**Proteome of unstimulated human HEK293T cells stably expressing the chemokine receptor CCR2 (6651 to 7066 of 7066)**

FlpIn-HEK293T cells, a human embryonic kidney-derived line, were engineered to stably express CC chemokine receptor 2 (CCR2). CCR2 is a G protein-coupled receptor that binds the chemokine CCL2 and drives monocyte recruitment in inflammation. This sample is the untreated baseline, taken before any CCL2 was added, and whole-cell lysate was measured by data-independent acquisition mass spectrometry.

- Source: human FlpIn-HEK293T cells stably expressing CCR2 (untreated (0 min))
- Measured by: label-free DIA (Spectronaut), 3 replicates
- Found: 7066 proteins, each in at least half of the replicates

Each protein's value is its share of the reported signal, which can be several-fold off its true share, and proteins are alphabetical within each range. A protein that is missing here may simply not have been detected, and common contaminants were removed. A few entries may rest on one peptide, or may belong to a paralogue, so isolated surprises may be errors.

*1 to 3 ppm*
AGGF1 (Angiogenic factor with G patch and FHA domains 1) [Q8N302]; AMBRA1 (Activating molecule in BECN1-regulated autophagy protein 1) [Q9C0C7]; ATP9A (Probable phospholipid-transporting ATPase IIA) [O75110]; AURKAIP1 (Small ribosomal subunit protein mS38) [Q9NWT8]; BARD1 (BRCA1-associated RING domain protein 1) [Q99728]; BCL2L11 (Bcl-2-like protein 11) [O43521]; BRSK2 (Serine/threonine-protein kinase BRSK2) [Q8IWQ3]; BTBD1 (BTB/POZ domain-containing protein 1) [Q9H0C5]; C3orf38 (Uncharacterized protein C3orf38) [Q5JPI3]; CEP162 (Centrosomal protein of 162 kDa) [Q5TB80]; CNOT6 (CCR4-NOT transcription complex subunit 6) [Q9ULM6]; CPE (Carboxypeptidase E) [P16870]; DENND5B (DENN domain-containing protein 5B) [Q6ZUT9]; DGKH (Diacylglycerol kinase eta) [Q86XP1]; DHX32 (Putative pre-mRNA-splicing factor ATP-dependent RNA helicase DHX32) [Q7L7V1]; FAAP100 (Fanconi anemia core complex-associated protein 100) [Q0VG06]; FAM86B2/FAM86B1/EEF2KMT (Putative protein N-methyltransferase FAM86B2) [P0C5J1]; FCHSD1 (F-BAR and double SH3 domains protein 1) [Q86WN1]; FRMPD4 (FERM and PDZ domain-containing protein 4) [Q14CM0]; GIPC2 (PDZ domain-containing protein GIPC2) [Q8TF65]; GJB2 (Gap junction beta-2 protein) [P29033]; GPR107 (Protein GPR107) [Q5VW38]; HOMEZ (Homeobox and leucine zipper protein Homez) [Q8IX15]; HYCC2 (Hyccin 2) [Q8IXS8]; KPNA5 (Importin subunit alpha-6) [O15131]; KRTCAP2 (Dolichyl-diphosphooligosaccharide--protein glycosyltransferase subunit KCP2) [Q8N6L1].
LHFPL2 (LHFPL tetraspan subfamily member 2 protein) [Q6ZUX7]; MAP9 (Microtubule-associated protein 9) [Q49MG5]; MBIP (MAP3K12-binding inhibitory protein 1) [Q9NS73]; MEGF8 (Multiple epidermal growth factor-like domains protein 8) [Q7Z7M0]; MPV17L2 (Mpv17-like protein 2) [Q567V2]; MRPL52 (Large ribosomal subunit protein mL52) [Q86TS9]; MT-ND5 (NADH-ubiquinone oxidoreductase chain 5) [P03915]; NFATC1 (Nuclear factor of activated T-cells, cytoplasmic 1) [O95644]; NOVA2 (RNA-binding protein Nova-2) [Q9UNW9]; NSMCE2 (E3 SUMO-protein ligase NSE2) [Q96MF7]; OSER1 (Oxidative stress-responsive serine-rich protein 1) [Q9NX31]; P3H2 (Prolyl 3-hydroxylase 2) [Q8IVL5]; PIGN (GPI ethanolamine phosphate transferase 1) [O95427]; POMGNT1 (Protein O-linked-mannose beta-1,2-N-acetylglucosaminyltransferase 1) [Q8WZA1]; RAB33B (Ras-related protein Rab-33B) [Q9H082]; RDH10 (Retinol dehydrogenase 10) [Q8IZV5]; RLIM (E3 ubiquitin-protein ligase RLIM) [Q9NVW2]; RPS4Y2 (Small ribosomal subunit protein eS4, Y isoform 2) [Q8TD47]; SIK3 (Serine/threonine-protein kinase SIK3) [Q9Y2K2]; SLC37A4 (Glucose-6-phosphate exchanger SLC37A4) [O43826]; SYNE3 (Nesprin-3) [Q6ZMZ3]; TAGLN3 (Transgelin-3) [Q9UI15]; TESC (Calcineurin B homologous protein 3) [Q96BS2]; TMEM242 (Transmembrane protein 242) [Q9NWH2]; TNKS (Poly [ADP-ribose] polymerase tankyrase-1) [O95271]; TPRN (Taperin) [Q4KMQ1].
TRIM21 (E3 ubiquitin-protein ligase TRIM21) [P19474]; WWP2 (NEDD4-like E3 ubiquitin-protein ligase WWP2) [O00308]; XYLT2 (Xylosyltransferase 2) [Q9H1B5]; ZDHHC20 (Palmitoyltransferase ZDHHC20) [Q5W0Z9]; ZMIZ1 (Zinc finger MIZ domain-containing protein 1) [Q9ULJ6]; ZNF689 (Zinc finger protein 689) [Q96CS4].

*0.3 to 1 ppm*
ACP6 (Lysophosphatidic acid phosphatase type 6) [Q9NPH0]; ACTN3 (Alpha-actinin-3) [Q08043]; ADARB1 (Double-stranded RNA-specific editase 1) [P78563]; ADAT1 (tRNA-specific adenosine deaminase 1) [Q9BUB4]; ADNP2 (Activity-dependent neuroprotector homeobox protein 2) [Q6IQ32]; ALAS1 (5-aminolevulinate synthase, non-specific, mitochondrial) [P13196]; ANGEL1 (Protein angel homolog 1) [Q9UNK9]; ANKRD44 (Serine/threonine-protein phosphatase 6 regulatory ankyrin repeat subunit B) [Q8N8A2]; ARHGAP11A (Rho GTPase-activating protein 11A) [Q6P4F7]; ARHGAP23 (Rho GTPase-activating protein 23) [Q9P227]; ATF2 (Cyclic AMP-dependent transcription factor ATF-2) [P15336].
ATF6 (Cyclic AMP-dependent transcription factor ATF-6 alpha) [P18850]; ATL3 (Atlastin-3) [Q6DD88]; ATP2B3 (Plasma membrane calcium-transporting ATPase 3) [Q16720]; ATP7A (Copper-transporting ATPase 1) [Q04656]; ATXN7L3 (Ataxin-7-like protein 3) [Q14CW9]; B9D1 (B9 domain-containing protein 1) [Q9UPM9]; BBS1 (BBSome complex member BBS1) [Q8NFJ9]; BBS7 (BBSome complex member BBS7) [Q8IWZ6]; BCAM (Basal cell adhesion molecule) [P50895]; BCL11A (BCL11 transcription factor A) [Q9H165]; BCL2L12 (Bcl-2-like protein 12) [Q9HB09].
BLTP3B (Bridge-like lipid transfer protein family member 3B) [A0JNW5]; C2CD2L (Phospholipid transfer protein C2CD2L) [O14523]; C4A/C4B (Complement C4-A) [P0C0L4]; C6orf132 (Uncharacterized protein C6orf132) [Q5T0Z8]; CASP10 (Caspase-10) [Q92851]; CASTOR2 (Cytosolic arginine sensor for mTORC1 subunit 2) [A6NHX0]; CASZ1 (Zinc finger protein castor homolog 1) [Q86V15]; CBLB (E3 ubiquitin-protein ligase CBL-B) [Q13191]; CCNL2 (Cyclin-L2) [Q96S94]; CD302 (CD302 antigen) [Q8IX05]; CDC6 (Cell division control protein 6 homolog) [Q99741].
CDK17 (Cyclin-dependent kinase 17) [Q00537]; CDKN1B (Cyclin-dependent kinase inhibitor 1B) [P46527]; CEMIP2 (Cell surface hyaluronidase CEMIP2) [Q9UHN6]; CENPS (Centromere protein S) [Q8N2Z9]; CEP20 (Centrosomal protein 20) [Q96NB1]; CEP290 (Centrosomal protein of 290 kDa) [O15078]; CEP72 (Centrosomal protein of 72 kDa) [Q9P209]; CEP89 (Centrosomal protein of 89 kDa) [Q96ST8]; CES3 (Carboxylesterase 3) [Q6UWW8]; CHCHD10 (Coiled-coil-helix-coiled-coil-helix domain-containing protein 10, mitochondrial) [Q8WYQ3]; CKAP2L (Cytoskeleton-associated protein 2-like) [Q8IYA6].
CLCN3 (H(+)/Cl(-) exchange transporter 3) [P51790]; CLSTN1 (Calsyntenin-1) [O94985]; CNIH1 (Protein cornichon homolog 1) [O95406]; CNTROB (Centrobin) [Q8N137]; COA5 (Cytochrome c oxidase assembly factor 5) [Q86WW8]; COMMD6 (COMM domain-containing protein 6) [Q7Z4G1]; COX18 (Cytochrome c oxidase assembly protein COX18, mitochondrial) [Q8N8Q8]; CPEB2/CPEB3 (Cytoplasmic polyadenylation element-binding protein 2) [Q7Z5Q1]; CRAT (Carnitine O-acetyltransferase) [P43155]; CREB5 (Cyclic AMP-responsive element-binding protein 5) [Q02930]; CSNK1G1 (Casein kinase I isoform gamma-1) [Q9HCP0].
CYP2U1 (Cytochrome P450 2U1) [Q7Z449]; DAPK1 (Death-associated protein kinase 1) [P53355]; DCAF11 (DDB1- and CUL4-associated factor 11) [Q8TEB1]; DCAF12 (DDB1- and CUL4-associated factor 12) [Q5T6F0]; DDX11L8 (Putative ATP-dependent DNA helicase DDX11-like protein 8) [A8MPP1]; DENND4B (DENN domain-containing protein 4B) [O75064]; DEPDC1B (DEP domain-containing protein 1B) [Q8WUY9]; DHRS2 (Dehydrogenase/reductase SDR family member 2, mitochondrial) [Q13268]; DHRS3 (Short-chain dehydrogenase/reductase 3) [O75911]; DNAJB4 (DnaJ homolog subfamily B member 4) [Q9UDY4]; DNAJC24 (DnaJ homolog subfamily C member 24) [Q6P3W2].
DNAL1 (Dynein axonemal light chain 1) [Q4LDG9]; DNMT3B (DNA (cytosine-5)-methyltransferase 3B) [Q9UBC3]; DOCK6 (Dedicator of cytokinesis protein 6) [Q96HP0]; DOP1A (Protein DOP1A) [Q5JWR5]; DPM3 (Dolichol-phosphate mannosyltransferase subunit 3) [Q9P2X0]; DPP8 (Dipeptidyl peptidase 8) [Q6V1X1]; DYRK1B (Dual specificity tyrosine-phosphorylation-regulated kinase 1B) [Q9Y463]; E2F6 (Transcription factor E2F6) [O75461]; EGFL7 (Epidermal growth factor-like protein 7) [Q9UHF1]; EIF4E3 (Eukaryotic translation initiation factor 4E type 3) [Q8N5X7]; EIF4EBP2 (Eukaryotic translation initiation factor 4E-binding protein 2) [Q13542].
EML3 (Echinoderm microtubule-associated protein-like 3) [Q32P44]; ENOSF1 (Mitochondrial enolase superfamily member 1) [Q7L5Y1]; ENTPD6 (Ectonucleoside triphosphate diphosphohydrolase 6) [O75354]; EPC1 (Enhancer of polycomb homolog 1) [Q9H2F5]; EPHB2 (Ephrin type-B receptor 2) [P29323]; ESCO1 (N-acetyltransferase ESCO1) [Q5FWF5]; ETV6 (Transcription factor ETV6) [P41212]; EXO1 (Exonuclease 1) [Q9UQ84]; EXTL2 (Exostosin-like 2) [Q9UBQ6]; EXTL3 (Exostosin-like 3) [O43909]; FAM114A1 (Protein NOXP20) [Q8IWE2].
FAM174A (Membrane protein FAM174A) [Q8TBP5]; FAM200C (Protein FAM200C) [Q8IZ13]; FAM234A (Protein FAM234A) [Q9H0X4]; FANCE (Fanconi anemia group E protein) [Q9HB96]; FANCF (Fanconi anemia group F protein) [Q9NPI8]; FANCL (E3 ubiquitin-protein ligase FANCL) [Q9NW38]; FEM1A (Protein fem-1 homolog A) [Q9BSK4]; FLNC (Filamin-C) [Q14315]; FUNDC2 (FUN14 domain-containing protein 2) [Q9BWH2]; GALNT14 (Polypeptide N-acetylgalactosaminyltransferase 14) [Q96FL9]; GINM1 (Glycoprotein integral membrane protein 1) [Q9NU53].
GNB5 (Guanine nucleotide-binding protein subunit beta-5) [O14775]; GOLGA1 (Golgin subfamily A member 1) [Q92805]; GOLM2 (Protein GOLM2) [Q6P4E1]; GPR180 (Integral membrane protein GPR180) [Q86V85]; GRB10 (Growth factor receptor-bound protein 10) [Q13322]; GTF2H3 (General transcription factor IIH subunit 3) [Q13889]; GUCY1B1 (Guanylate cyclase soluble subunit beta-1) [Q02153]; GZF1 (GDNF-inducible zinc finger protein 1) [Q9H116]; HECW2 (E3 ubiquitin-protein ligase HECW2) [Q9P2P5]; HEXD (Hexosaminidase D) [Q8WVB3]; HMG20B (SWI/SNF-related matrix-associated actin-dependent regulator of chromatin subfamily E member 1-related) [Q9P0W2].
HOXA9 (Homeobox protein Hox-A9) [P31269]; HS6ST2 (Heparan-sulfate 6-O-sulfotransferase 2) [Q96MM7]; ICE2 (Little elongation complex subunit 2) [Q659A1]; IFFO1 (Non-homologous end joining factor IFFO1) [Q0D2I5]; IFI30 (Gamma-interferon-inducible lysosomal thiol reductase) [P13284]; IFNGR1 (Interferon gamma receptor 1) [P15260]; ING4 (Inhibitor of growth protein 4) [Q9UNL4]; INSR (Insulin receptor) [P06213]; INTS15 (Integrator complex subunit 15) [Q96N11]; IRF5 (Interferon regulatory factor 5) [Q13568]; ITGA7 (Integrin alpha-7) [Q13683].
ITGB3BP (Centromere protein R) [Q13352]; JADE1 (Protein Jade-1) [Q6IE81]; JMJD1C (Probable JmjC domain-containing histone demethylation protein 2C) [Q15652]; JMJD7 (Bifunctional peptidase and (3S)-lysyl hydroxylase JMJD7) [P0C870]; KANK1 (KN motif and ankyrin repeat domain-containing protein 1) [Q14678]; KATNBL1 (KATNB1-like protein 1) [Q9H079]; KBTBD2 (Kelch repeat and BTB domain-containing protein 2) [Q8IY47]; KBTBD8 (Kelch repeat and BTB domain-containing protein 8) [Q8NFY9]; KCTD1 (BTB/POZ domain-containing protein KCTD1) [Q719H9]; KCTD10 (BTB/POZ domain-containing adapter for CUL3-mediated RhoA degradation protein 3) [Q9H3F6]; KIAA1217 (Sickle tail protein homolog) [Q5T5P2].
KIF16B (Kinesin-like protein KIF16B) [Q96L93]; KLF16 (Krueppel-like factor 16) [Q9BXK1]; L3MBTL2 (Lethal(3)malignant brain tumor-like protein 2) [Q969R5]; LAGE3 (EKC/KEOPS complex subunit LAGE3) [Q14657]; LDB1 (LIM domain-binding protein 1) [Q86U70]; LIN7B (Protein lin-7 homolog B) [Q9HAP6]; LIX1L (LIX1-like protein) [Q8IVB5]; LPCAT4 (Lysophospholipid acyltransferase LPCAT4) [Q643R3]; LPIN2 (Phosphatidate phosphatase LPIN2) [Q92539]; LPL (Lipoprotein lipase) [P06858]; LRP8 (Low-density lipoprotein receptor-related protein 8) [Q14114].
LRRC8D (Volume-regulated anion channel subunit LRRC8D) [Q7L1W4]; LTO1 (Protein LTO1 homolog) [Q8WV07]; MANEA (Glycoprotein endo-alpha-1,2-mannosidase) [Q5SRI9]; MANSC1 (MANSC domain-containing protein 1) [Q9H8J5]; MAP3K1 (Mitogen-activated protein kinase kinase kinase 1) [Q13233]; MAPKAP1 (Target of rapamycin complex 2 subunit MAPKAP1) [Q9BPZ7]; MAST4 (Microtubule-associated serine/threonine-protein kinase 4) [O15021]; MBP (Myelin basic protein) [P02686]; MCRIP2 (MAPK regulated corepressor interacting protein 2) [Q9BUT9]; MCUB (Calcium uniporter regulatory subunit MCUb, mitochondrial) [Q9NWR8]; MEF2A (Myocyte-specific enhancer factor 2A) [Q02078].
MICA (MHC class I polypeptide-related sequence A) [Q29983]; MICOS10 (MICOS complex subunit MIC10) [Q5TGZ0]; MIER3 (Mesoderm induction early response protein 3) [Q7Z3K6]; MIGA1 (Mitoguardin 1) [Q8NAN2]; MIGA2 (Mitoguardin 2) [Q7L4E1]; MLXIPL (Carbohydrate-responsive element-binding protein) [Q9NP71]; MPC1 (Mitochondrial pyruvate carrier 1) [Q9Y5U8]; MPLKIP (M-phase-specific PLK1-interacting protein) [Q8TAP9]; MRC2 (C-type mannose receptor 2) [Q9UBG0]; MRS2 (Magnesium transporter MRS2 homolog, mitochondrial) [Q9HD23]; MTURN (Maturin) [Q8N3F0].
MUTYH (Adenine DNA glycosylase) [Q9UIF7]; MVB12B (Multivesicular body subunit 12B) [Q9H7P6]; MYC (Myc proto-oncogene protein) [P01106]; MYO10 (Unconventional myosin-X) [Q9HD67]; N4BP2 (NEDD4-binding protein 2) [Q86UW6]; NAB2 (NGFI-A-binding protein 2) [Q15742]; NACC2 (Nucleus accumbens-associated protein 2) [Q96BF6]; NAGA (Alpha-N-acetylgalactosaminidase) [P17050]; NAT14 (Probable N-acetyltransferase 14) [Q8WUY8]; NDUFAF6 (NADH dehydrogenase (ubiquinone) complex I, assembly factor 6) [Q330K2]; NDUFAF8 (NADH dehydrogenase [ubiquinone] 1 alpha subcomplex assembly factor 8) [A1L188].
NEPRO (Nucleolus and neural progenitor protein) [Q6NW34]; NES (Nestin) [P48681]; NET1 (Neuroepithelial cell-transforming gene 1 protein) [Q7Z628]; NIN (Ninein) [Q8N4C6]; NKIRAS1 (NF-kappa-B inhibitor-interacting Ras-like protein 1) [Q9NYS0]; NPHP3 (Nephrocystin-3) [Q7Z494]; NRP2 (Neuropilin-2) [O60462]; NTAN1 (Protein N-terminal asparagine amidohydrolase) [Q96AB6]; NUCKS1 (Nuclear ubiquitous casein and cyclin-dependent kinase substrate 1) [Q9H1E3]; OXLD1 (Oxidoreductase-like domain-containing protein 1) [Q5BKU9]; PANX1 (Pannexin-1) [Q96RD7].
PARP16 (Protein mono-ADP-ribosyltransferase PARP16) [Q8N5Y8]; PARP9 (Protein mono-ADP-ribosyltransferase PARP9) [Q8IXQ6]; PATJ (InaD-like protein) [Q8NI35]; PCBD2 (Pterin-4-alpha-carbinolamine dehydratase 2) [Q9H0N5]; PDE3B (cGMP-inhibited 3',5'-cyclic phosphodiesterase 3B) [Q13370]; PDE4D (3',5'-cyclic-AMP phosphodiesterase 4D) [Q08499]; PDP1 ([Pyruvate dehydrogenase [acetyl-transferring]]-phosphatase 1, mitochondrial) [Q9P0J1]; PEX11G (Peroxisomal membrane protein 11C) [Q96HA9]; PGAP4 (GPI-N-acetylgalactosamine transferase PGAP4) [Q9BRR3]; PHLDB2 (Pleckstrin homology-like domain family B member 2) [Q86SQ0]; PHLDB3 (Pleckstrin homology-like domain family B member 3) [Q6NSJ2].
PIK3CA (Phosphatidylinositol 4,5-bisphosphate 3-kinase catalytic subunit alpha isoform) [P42336]; PLCD3 (1-phosphatidylinositol 4,5-bisphosphate phosphodiesterase delta-3) [Q8N3E9]; POC5 (Centrosomal protein POC5) [Q8NA72]; PPP2R3A (Serine/threonine-protein phosphatase 2A regulatory subunit B'' subunit alpha) [Q06190]; PRMT9 (Protein arginine N-methyltransferase 9) [Q6P2P2]; RAB28 (Ras-related protein Rab-28) [P51157]; RAB36 (Ras-related protein Rab-36) [O95755]; RASSF5 (Ras association domain-containing protein 5) [Q8WWW0]; RBCK1 (RanBP-type and C3HC4-type zinc finger-containing protein 1) [Q9BYM8]; RBM20 (RNA-binding protein 20) [Q5T481]; RBM48 (RNA-binding protein 48) [Q5RL73].
RBMS2 (RNA-binding motif, single-stranded-interacting protein 2) [Q15434]; RBPMS2 (RNA-binding protein with multiple splicing 2) [Q6ZRY4]; RNF14 (E3 ubiquitin-protein ligase RNF14) [Q9UBS8]; RNF167 (E3 ubiquitin-protein ligase RNF167) [Q9H6Y7]; RNF168 (E3 ubiquitin-protein ligase RNF168) [Q8IYW5]; RNF169 (E3 ubiquitin-protein ligase RNF169) [Q8NCN4]; RNF170 (E3 ubiquitin-protein ligase RNF170) [Q96K19]; RNPC3 (RNA-binding region-containing protein 3) [Q96LT9]; RUNX3 (Runt-related transcription factor 3) [Q13761]; SALL1 (Sal-like protein 1) [Q9NSC2]; SAMD11 (Sterile alpha motif domain-containing protein 11) [Q96NU1].
SAV1 (Protein salvador homolog 1) [Q9H4B6]; SDC2 (Syndecan-2) [P34741]; SECISBP2L (Selenocysteine insertion sequence-binding protein 2-like) [Q93073]; SEMA4C (Semaphorin-4C) [Q9C0C4]; SENP5 (Sentrin-specific protease 5) [Q96HI0]; SEPTIN5 (Septin-5) [Q99719]; SGO1 (Shugoshin 1) [Q5FBB7]; SH2D4A (SH2 domain-containing protein 4A) [Q9H788]; SHROOM1 (Protein Shroom1) [Q2M3G4]; SINHCAF (SIN3-HDAC complex-associated factor) [Q9NP50]; SIPA1L2 (Signal-induced proliferation-associated 1-like protein 2) [Q9P2F8].
SIPA1L3 (Signal-induced proliferation-associated 1-like protein 3) [O60292]; SIRT3 (NAD-dependent protein deacetylase sirtuin-3, mitochondrial) [Q9NTG7]; SLC15A4 (Solute carrier family 15 member 4) [Q8N697]; SLC16A10 (Monocarboxylate transporter 10) [Q8TF71]; SLC26A2 (Sulfate transporter) [P50443]; SLC2A6 (Solute carrier family 2, facilitated glucose transporter member 6) [Q9UGQ3]; SLC35A2 (UDP-galactose translocator) [P78381]; SLC44A2 (Choline transporter-like protein 2) [Q8IWA5]; SMTN (Smoothelin) [P53814]; SMYD4 (Protein-lysine N-methyltransferase SMYD4) [Q8IYR2]; SREBF2 (Sterol regulatory element-binding protein 2) [Q12772].
SRF (Serum response factor) [P11831]; SSBP4 (Single-stranded DNA-binding protein 4) [Q9BWG4]; STARD4 (StAR-related lipid transfer protein 4) [Q96DR4]; STBD1 (Starch-binding domain-containing protein 1) [O95210]; STEAP3 (Metalloreductase STEAP3) [Q658P3]; STIM2 (Stromal interaction molecule 2) [Q9P246]; STON2 (Stonin-2) [Q8WXE9]; SUMF1 (Formylglycine-generating enzyme) [Q8NBK3]; SYNJ2 (Synaptojanin-2) [O15056]; SZT2 (KICSTOR complex protein SZT2) [Q5T011]; TAF1B (TATA box-binding protein-associated factor RNA polymerase I subunit B) [Q53T94].
TAX1BP1 (Tax1-binding protein 1) [Q86VP1]; TBC1D20 (TBC1 domain family member 20) [Q96BZ9]; TCF4 (Transcription factor 4) [P15884]; TENM3 (Teneurin-3) [Q9P273]; TENT4A (Terminal nucleotidyltransferase 4A) [Q5XG87]; TERF1 (Telomeric repeat-binding factor 1) [P54274]; TIMP1 (Metalloproteinase inhibitor 1) [P01033]; TLCD3A (TLC domain-containing protein 3A) [Q8TBR7]; TMA7 (Translation machinery-associated protein 7) [Q9Y2S6]; TMEM120A (Transmembrane protein 120A) [Q9BXJ8]; TMEM14C (Transmembrane protein 14C) [Q9P0S9].
TMEM39B (Transmembrane protein 39B) [Q9GZU3]; TMEM94 (Transmembrane protein 94) [Q12767]; TMEM9B (Transmembrane protein 9B) [Q9NQ34]; TPCN1 (Two pore channel protein 1) [Q9ULQ1]; TRAF3 (TNF receptor-associated factor 3) [Q13114]; TRAF4 (TNF receptor-associated factor 4) [Q9BUZ4]; TRAF5 (TNF receptor-associated factor 5) [O00463]; TRAPPC14 (Trafficking protein particle complex subunit 14) [Q8WVR3]; TRDMT1 (tRNA (cytosine(38)-C(5))-methyltransferase) [O14717]; TRIM13 (E3 ubiquitin-protein ligase TRIM13) [O60858]; TRIM5 (Tripartite motif-containing protein 5) [Q9C035].
TRPM7 (Transient receptor potential cation channel subfamily M member 7) [Q96QT4]; TSPAN14 (Tetraspanin-14) [Q8NG11]; TSPAN7 (Tetraspanin-7) [P41732]; TUBA8 (Tubulin alpha-8 chain) [Q9NY65]; TYW5 (tRNA wybutosine-synthesizing protein 5) [A2RUC4]; UBXN2B (UBX domain-containing protein 2B) [Q14CS0]; USP25 (Ubiquitin carboxyl-terminal hydrolase 25) [Q9UHP3]; USP30 (Ubiquitin carboxyl-terminal hydrolase 30) [Q70CQ3]; USP37 (Ubiquitin carboxyl-terminal hydrolase 37) [Q86T82]; USP40 (Ubiquitin carboxyl-terminal hydrolase 40) [Q9NVE5]; VAMP4 (Vesicle-associated membrane protein 4) [O75379].
VANGL1 (Vang-like protein 1) [Q8TAA9]; VEZF1 (Vascular endothelial zinc finger 1) [Q14119]; WDR24 (GATOR2 complex protein WDR24) [Q96S15]; XPR1 (Solute carrier family 53 member 1) [Q9UBH6]; YAF2 (YY1-associated factor 2) [Q8IY57]; ZBED1 (E3 SUMO-protein ligase ZBED1) [O96006]; ZFHX4 (Zinc finger homeobox protein 4) [Q86UP3]; ZFP82 (Zinc finger protein 82 homolog) [Q8N141]; ZFYVE27 (Protrudin) [Q5T4F4]; ZHX2 (Zinc fingers and homeoboxes protein 2) [Q9Y6X8]; ZKSCAN1 (Zinc finger protein with KRAB and SCAN domains 1) [P17029].
ZKSCAN4 (Zinc finger protein with KRAB and SCAN domains 4) [Q969J2]; ZMAT3 (Zinc finger matrin-type protein 3) [Q9HA38]; ZMAT5 (Zinc finger matrin-type protein 5) [Q9UDW3]; ZNF22 (Zinc finger protein 22) [P17026]; ZNF316 (Zinc finger protein 316) [A6NFI3]; ZNF320/ZNF845 (Zinc finger protein 320) [A2RRD8]; ZNF566 (Zinc finger protein 566) [Q969W8]; ZNF573 (Zinc finger protein 573) [Q86YE8]; ZNF644 (Zinc finger protein 644) [Q9H582]; ZNF646 (Zinc finger protein 646) [O15015]; ZNF780A (Zinc finger protein 780A) [O75290].
ZNF829 (Zinc finger protein 829) [Q3KNS6].

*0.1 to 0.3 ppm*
ABCC11 (ATP-binding cassette sub-family C member 11) [Q96J66]; AGO3 (Protein argonaute-3) [Q9H9G7]; ALKBH7 (Alpha-ketoglutarate-dependent dioxygenase alkB homolog 7, mitochondrial) [Q9BT30]; ANAPC11 (Anaphase-promoting complex subunit 11) [Q9NYG5]; BBS2 (BBSome complex member BBS2) [Q9BXC9]; CDC25B (M-phase inducer phosphatase 2) [P30305]; CENPN (Centromere protein N) [Q96H22]; CNNM2 (Metal transporter CNNM2) [Q9H8M5]; DNAJC16 (DnaJ homolog subfamily C member 16) [Q9Y2G8]; E2F5 (Transcription factor E2F5) [Q15329]; EN2 (Homeobox protein engrailed-2) [P19622]; EURL (Protein EURL homolog) [Q9NYK6]; FARS2 (Phenylalanine--tRNA ligase, mitochondrial) [O95363]; GSTM2 (Glutathione S-transferase Mu 2) [P28161]; ING2 (Inhibitor of growth protein 2) [Q9H160]; KCTD17 (BTB/POZ domain-containing protein KCTD17) [Q8N5Z5]; KDELR1/KDELR2 (ER lumen protein-retaining receptor 1) [P24390]; MAN1B1 (Endoplasmic reticulum mannosyl-oligosaccharide 1,2-alpha-mannosidase) [Q9UKM7]; METTL15 (12S rRNA N(4)-cytidine methyltransferase METTL15) [A6NJ78]; MTCL1 (Microtubule cross-linking factor 1) [Q9Y4B5]; PHACTR2 (Phosphatase and actin regulator 2) [O75167]; PIK3C2B (Phosphatidylinositol 4-phosphate 3-kinase C2 domain-containing subunit beta) [O00750]; PPP1R12B (Protein phosphatase 1 regulatory subunit 12B) [O60237]; PSEN2 (Presenilin-2) [P49810]; RASEF (Ras and EF-hand domain-containing protein) [Q8IZ41]; RCHY1 (RING finger and CHY zinc finger domain-containing protein 1) [Q96PM5]; RMDN2 (Regulator of microtubule dynamics protein 2) [Q96LZ7]; RPGR (X-linked retinitis pigmentosa GTPase regulator) [Q92834].
SDCCAG8 (Serologically defined colon cancer antigen 8) [Q86SQ7]; SERINC3 (Serine incorporator 3) [Q13530]; SFR1 (Swi5-dependent recombination DNA repair protein 1 homolog) [Q86XK3]; SLC25A40 (Mitochondrial glutathione transporter SLC25A40) [Q8TBP6]; SMIM11 (Small integral membrane protein 11) [P58511]; SNAPC1 (snRNA-activating protein complex subunit 1) [Q16533]; TAFAZZIN (Tafazzin) [Q16635]; THAP12 (52 kDa repressor of the inhibitor of the protein kinase) [O43422]; TMEM181 (Transmembrane protein 181) [Q9P2C4]; TSPAN33 (Tetraspanin-33) [Q86UF1]; UNC5B (Netrin receptor UNC5B) [Q8IZJ1]; ZFP30 (Zinc finger protein 30 homolog) [Q9Y2G7]; ZFP64 (Zinc finger protein 64) [Q9NTW7]; ZMYND11 (Zinc finger MYND domain-containing protein 11) [Q15326]; ZNF770 (Zinc finger protein 770) [Q6IQ21]; ZNF771 (Zinc finger protein 771) [Q7L3S4].

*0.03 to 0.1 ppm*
DAAM1 (Disheveled-associated activator of morphogenesis 1) [Q9Y4D1]; GAS1 (Growth arrest-specific protein 1) [P54826]; LEPROT (Leptin receptor gene-related protein) [O15243]; NDEL1 (Nuclear distribution protein nudE-like 1) [Q9GZM8]; PIGA (Phosphatidylinositol N-acetylglucosaminyltransferase subunit A) [P37287].